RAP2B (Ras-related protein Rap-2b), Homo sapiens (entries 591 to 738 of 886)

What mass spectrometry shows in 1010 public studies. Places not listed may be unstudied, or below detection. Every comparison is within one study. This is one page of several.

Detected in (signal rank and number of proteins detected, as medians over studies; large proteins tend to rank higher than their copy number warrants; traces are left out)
* A549 cells (Homo sapiens with Simian adenovirus Y25 with Severe acute respiratory syndrome coronavirus 2): no. 4500 of 6400 (1 study)
* urothelial cells (Homo sapiens with BK polyomavirus): no. 4800 of 7500 (1 study)
* SNU-C5 cells: no. 5000 of 8000 (1 study)
* iPSC-derived neural cells: no. 5100 of 8300 (1 study)
* urothelial cells: no. 4900 of 7500 (1 study)
* RC-K8 cells: no. 5000 of 7800 (1 study)
* osteoblasts: no. 4800 of 7100 (1 study)
* KBM-7 cells: no. 5000 of 7500 (1 study)
* iPSC-derived astrocytes (Homo sapiens with JC polyomavirus): no. 5000 of 7600 (1 study)
* embryoid bodies: no. 4900 of 7200 (1 study)
* HEK293 Flp-In cells: no. 5400 of 8400 (1 study)
* lymphoma cell lines: no. 6200 of 9100 (1 study)

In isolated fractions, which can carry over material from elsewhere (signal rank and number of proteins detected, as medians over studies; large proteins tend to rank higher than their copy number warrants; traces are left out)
* Jurkat cells, SMA-resistant membranes: no. 29 of 1500 (1 study)
* K562 cells, SMA-resistant membranes: no. 21 of 710 (1 study)
* NALM-6 cells, SMA-resistant membranes: no. 32 of 580 (1 study)
* MT-2 cells, extracellular vesicles (Homo sapiens with human T-lymphotropic virus 1): no. 32 of 570 (1 study)
* HL-60 cells, SMA-resistant membranes: no. 51 of 1400 (1 study)
* KG-1a cells, SMA-resistant membranes: no. 78 of 2700 (1 study)
* LoVo cells, extracellular vesicles: no. 73 of 2000 (1 study)
* red blood cells, membranes: no. 62 of 770 (2 studies, 52 to 71)
* C91/PL cells, virions (Homo sapiens with Human T-lymphotropic virus 1): no. 120 of 2100 (1 study)
* HT-29 cells, extracellular vesicles: no. 140 of 2300 (1 study)
* U2OS cells, mitochondrial membranes: no. 180 of 3600 (1 study)
* metastatic melanoma tissue, extracellular vesicles: no. 270 of 6000 (1 study)
* A3.01 cells, extracellular vesicles: no. 96 of 770 (1 study)
* MCF10A cells, extracellular vesicles: no. 160 of 2100 (1 study)
* K562 cells, lysosomes: no. 260 of 3700 (1 study)
* Ewing sarcoma xenograft tumors, plasma membrane (Homo sapiens with Mus musculus): no. 180 of 1800 (1 study)
* SK-OV-3 cells, extracellular vesicles: no. 150 of 1200 (1 study)
* glioma cells, extracellular vesicles: no. 140 of 980 (1 study)
* NB-EBC1 cells, plasma membrane: no. 310 of 5000 (1 study)
* OMM2.5 cells, extracellular vesicles: no. 190 of 1600 (1 study)
* red blood cells, membrane vesicles: no. 100 of 410 (1 study)
* umbilical vein endothelial cells, mitochondria: no. 290 of 2900 (1 study)
* brain, extracellular vesicles: no. 270 of 2400 (2 studies, 230 to 310)
* HUVEC, extracellular matrix deposit: no. 230 of 1700 (1 study)
* ARPE-19 cells, extracellular vesicles: no. 240 of 1700 (1 study)
* PC-3 cells, extracellular vesicles: no. 180 of 1000 (3 studies, 130 to 660)
* ARPE-19 cells, early endosomes: no. 310 of 2600 (1 study)
* platelets, extracellular vesicles: no. 180 of 810 (1 study)
* HCT116 cells, extracellular vesicles: no. 270 of 1800 (1 study)
* DOK cells, migrasomes: no. 300 of 2300 (1 study)
* PANC-1 cells, extracellular vesicles: no. 320 of 2500 (1 study)
* LNCaP cells, extracellular vesicles: no. 410 of 3800 (1 study)
* trophectoderm stem cells, extracellular vesicles: no. 310 of 2300 (1 study)
* AGS cells, extracellular vesicles (Homo sapiens with Helicobacter pylori): no. 260 of 1600 (1 study)
* cardiac progenitor cells, extracellular vesicles: no. 220 of 1100 (2 studies, 160 to 280)
* umbilical vein endothelial cells, mitochondria (Homo sapiens with Acinetobacter baumannii): no. 340 of 2600 (1 study)
* vascular smooth muscle cells, extracellular vesicles: no. 460 of 3900 (1 study)
* MDA-MB-231 cells, extracellular vesicles: no. 320 of 1800 (4 studies, 140 to 480)
* RL95-2 cells, extracellular vesicles: no. 280 of 1400 (1 study)
* blood plasma, extracellular vesicles: no. 280 of 1200 (6 studies, 160 to 670)
* Expi293F cells, extracellular vesicles: no. 440 of 2900 (1 study)
* P493-6 cells, membranes: no. 440 of 2700 (1 study)
* dermal fibroblasts, extracellular matrix: no. 320 of 1400 (1 study)
* Caco-2 cells, extracellular vesicles: no. 350 of 1700 (1 study)
* AGS cells, extracellular vesicles: no. 330 of 1400 (1 study)
* SH-SY5Y cells, plasma membrane: no. 600 of 4600 (1 study)
* bone marrow, extracellular vesicles: no. 280 of 950 (1 study)
* appendix, lysosome-enriched fraction: no. 420 of 2100 (1 study)
* MOLM-14 cells, extracellular vesicles: no. 490 of 2800 (1 study)
* LAPC-4 cells, extracellular vesicles: no. 730 of 5600 (1 study)
* ascites, extracellular vesicles: no. 380 of 1500 (1 study)
* MRC-5 cells, membranes: no. 520 of 2800 (1 study)
* PC-3 cells, membranes: no. 690 of 4600 (1 study)
* MCF7 cells, extracellular vesicles: no. 530 of 2600 (1 study)
* IMR-90 cells, soluble fraction: no. 900 of 7100 (1 study)
* SHEP21N cells, membranes: no. 610 of 3200 (1 study)
* Jurkat cells, extracellular vesicles: no. 700 of 4100 (2 studies, 620 to 790)
* ARPE-19 cells, late endosomes: no. 540 of 2400 (1 study)
* MIHA cells, extracellular vesicles: no. 470 of 1800 (1 study)
* urine, extracellular vesicles: no. 430 of 1500 (3 studies, 240 to 720)
* PLB-985 cells, extracellular vesicles (Homo sapiens with Aspergillus fumigatus): no. 430 of 1500 (1 study)
* HEK293T cells, extracellular vesicles: no. 550 of 2300 (4 studies, 480 to 780)
* K562 cells, lysosomal insoluble fraction: no. 690 of 3600 (1 study)
* HCT116 cells, membranes: no. 640 of 3100 (2 studies, 450 to 840)
* engineered vascular tissue, ECM-enriched extract (guanidine): no. 1000 of 7800 (1 study)
* engineered vascular tissue, soluble extract: no. 1100 of 8100 (1 study)
* middle frontal gyrus, membranes: no. 490 of 1700 (1 study)
* HEK293 cells, mitochondria: no. 1000 of 7000 (2 studies, 930 to 1100)
* NLF cells, plasma membrane: no. 810 of 4300 (1 study)
* induced pluripotent stem cells, mitochondria-enriched membranes: no. 730 of 3300 (1 study)
* MM.1S cells, cell surface: no. 710 of 2900 (1 study)
* NGP cells, plasma membrane: no. 980 of 5500 (1 study)
* KE-37 cells, centrosomes: no. 730 of 3000 (1 study)
* HEK293T cells, lysosomes: no. 690 of 2600 (1 study)
* SW480 cells, culture medium: no. 640 of 2200 (1 study)
* HEK293F cells, microsomes: no. 810 of 3500 (1 study)
* myoblasts, membranes: no. 770 of 3000 (1 study)
* HCT116 cells, nucleus: no. 980 of 4700 (1 study)
* retina, RIPA buffer extract: no. 1000 of 4600 (1 study)
* K562 cells, mitochondria insoluble fraction: no. 800 of 2700 (1 study)
* iPSC-derived astrocytes, extracellular vesicles: no. 940 of 3600 (1 study)
* neuroblastoma xenograft, plasma membrane: no. 1000 of 4300 (1 study)
* amniotic fluid, extracellular vesicles: no. 1000 of 4100 (2 studies, 660 to 1400)
* rhabdomyosarcoma cells, membranes: no. 1100 of 4500 (1 study)
* iPSC-derived astrocytes, extracellular vesicles (Homo sapiens with JC polyomavirus): no. 990 of 3600 (1 study)
* SK-N-AS cells, plasma membrane: no. 1100 of 4400 (1 study)
* U2OS cells, mitochondria-enriched membranes: no. 1100 of 3900 (1 study)
* foreskin fibroblasts, nucleus: no. 1300 of 4500 (1 study)
* cerebral cortex, microvessels: no. 1600 of 6100 (1 study)
* glioblastoma cells, mitochondria-associated membranes: no. 1900 of 7500 (1 study)
* A549 cells, late endosomes (Homo sapiens with Influenza A virus): no. 1900 of 7200 (1 study)

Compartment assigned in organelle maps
* plasma membrane (UniProt gives recycling endosome membrane): U2OS cells, Flp-In 293 cells, MRC-5 cells, HFFF2 cells, fibroblasts, liver, HEK293 cells, SGBS adipocytes, SGBS preadipocytes, iNeurons, CFBE41o- cells, A549 cells

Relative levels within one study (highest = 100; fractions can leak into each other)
* upper aerodigestive tract cancer cell lines 100, thyroid cancer cells 92, biliary tract cancer cell lines 75, esophagus cancer cell lines 69, down to autonomic ganglia cancer cell lines 24
* HBMEC/ciB cells plasma membrane 100, hCMEC/D3 cells plasma membrane 78, HBMEC/ciB cells crude membranes 55, hCMEC/D3 cells crude membranes 41
* HCC1954 cells 100, HCC1937 cells 87, MCF7 cells 80, HCC70 cells 80, down to SK-BR-3 cells 49
* HCC1937 cells 100, MDA-MB-231 cells 68, MDA-MB-468 cells 67, BT-549 cells 65, down to SUM185PE cells 36
* Kupffer cells 100, hepatic stellate cells 32, liver sinusoidal endothelial cells 30, hepatocytes 19
* SET-2 cells 100, HL-60 cells 88, SD-1 cells 77, ME-1 cells 73, down to PLB-985 cells 26
* SH-4 cells 100, G-361 cells 63, SK-MEL-1 cells 42, SK-MEL-3 cells 39, down to A375 cells 13
* PEER cells 100, CCRF-HSB-2 cells 88, Kasumi-10 cells 86, COG-LL-394h cells 86, down to ALL-SIL cells 22
* SU.86.86 cells 100, KYSE-270 cells 93, TT cells 13, COR-L24 cells 12
* Caco-2 cells membranes 100, PNT2 cells membranes 76, SK-BR-3 cells membranes 29
* fractions of trophectoderm stem cells: extracellular vesicles 100, whole 1, nanovesicles 1
* CAL-33 cells 100, Jurkat cells 21, HEK293T cells 20, SK-N-AS cells 9
* U2OS cells 100, HCT116 cells 67, RPE1 cells 63, HEK293T cells 38
* SNU-182 cells 100, HepG2 cells 98, SNU-387 cells 94, Hep3B cells 86, down to HLF cells 19
* A431 cells 100, K562 cells 90, LPS141 cells 75, MCF7 cells 74, down to NCI-H2030 cells 18
* Panc 10.05 cells 100, HPAC cells 70, SW1990 cells 68, MIA PaCa-2 cells 43, down to AsPC-1 cells 12
* U2OS cells 100, GAMG cells 94, HepG2 cells 87, K562 cells 74, down to A549 cells 25
* SNU-182 cells 100, HepG2 cells 99, SNU-387 cells 94, Hep3B cells 86, down to HLF cells 19
* NCI-H1975 cells culture medium 100, NCI-H1437 cells culture medium 43, NCI-H23 cells culture medium 29
* red blood cells 100, reticulocytes 85, bone marrow reticulocytes 38
* fractions of neural stem cells: nucleus 100, whole 57, cytosol 43
* fractions of DiFi cells: extracellular vesicles 100, heavy extracellular vesicles 36
* NOMO-1 cells 100, MOLM-16 cells 80, K562 cells 40

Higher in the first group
* 6 Gy irradiation (48 h) vs untreated, in PBRM1 knockout cells, in human 1BR3-hTERT immortalized fibroblasts: 1.5x (n=2)
* riboflavin-deficient vs 1 µM riboflavin medium, 144 h, in human A375 melanoma cells: 1.7x (n=5)
* actinomycin D + nutlin-3a vs untreated, in human A549 lung carcinoma cells (lysate): 2x (n=3)
* bleomycin (60 ug/mL, 72 h) vs DMSO control, in human A549 lung adenocarcinoma cells: 2x (n=5)
* cisplatin vs dimethylformamide vehicle, in human A549 lung carcinoma cells: 2.6x (n=5)
* tubercidin vs DMSO, SARS-CoV-2 infected, in human A549-ACE2 cells: 1.6x (n=4)
* term vs second trimester gestation, in extracellular vesicles isolated from human amniotic fluid: 1.5x (n=6)
* 3D culture vs 2D culture, in human C3A hepatocellular carcinoma cells: 2x (n=3)
* hESC-macrophage engraftment vs no macrophages, day 3, in engineered cardiac microtissues from human embryonic stem cell-derived cardiomyocytes and fibroblasts: 3.5x (n=7)
* hESC-macrophage engraftment vs no macrophages, day 14, in engineered cardiac microtissues from human embryonic stem cell-derived cardiomyocytes and fibroblasts: 3x (n=9)
* differentiated cells vs stem cells, in differentiated epithelial cells of human colon organoids grown in vitro vs stem cells of human colon organoids grown in vitro: 1.6x (n=3)
* cortical organoids (IDMA medium) vs undifferentiated iPSCs, in 10-week cortical organoids differentiated from human induced pluripotent stem cells vs human induced pluripotent stem cells (UCLiOO017-A-1 line): 3.4x (n=3)
* 14 days of differentiation (PBS) vs undifferentiated, in human neural stem cells differentiated in culture for 14 days vs human neural stem cells in culture: 2.1x (n=3)
* embryoid bodies vs iPSCs, in embryoid bodies differentiated from human hi12 iPSCs vs human hi12 induced pluripotent stem cells: 1.4x (n=3)
* embryoid body differentiation vs undifferentiated stem cells, in embryoid bodies differentiated from human HS980 embryonic stem cells vs human HS980 embryonic stem cells: 1.3x (n=3)
* orthochromatic stage vs polychromatophilic stage, in FACS-sorted erythroid cells from in vitro differentiation of human CD34+ hematopoietic stem and progenitor cells: 1.7x (n=4)
* 5 µM FRB44 vs untreated, in patient-derived GNS166 glioma stem cells cultured as adherent neural stem cell cultures: 2.3x (n=4)
* 5 µM FRB56 vs untreated, in patient-derived GNS166 glioma stem cells cultured as adherent neural stem cell cultures: 2.1x (n=4)
* MRPS27 knockout vs wild type, in human HEK293 cells: 1.7x (n=4)
* MRPS31 knockout vs wild type, in human HEK293 cells: 1.7x (n=4)
* hypoxia (1% O2, 1 week) vs normoxia (21% O2), in human HEK293 wild-type cells: 2.3x (n=3)